# Cricetulus griseus I79_018057, Cytochrome c, somatic

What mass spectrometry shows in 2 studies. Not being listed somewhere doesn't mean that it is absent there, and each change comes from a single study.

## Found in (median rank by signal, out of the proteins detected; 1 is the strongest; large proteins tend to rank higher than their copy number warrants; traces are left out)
CHO-K1GS cells — #2500 of 4700 (1 study)
CHO-K1 cells — #3100 of 5500 (1 study)

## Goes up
Chinese hamster ovary CHO-K1 cells | ArtB subunit (7.25 µg/ml, 4 h) vs buffer | 2x (n=4)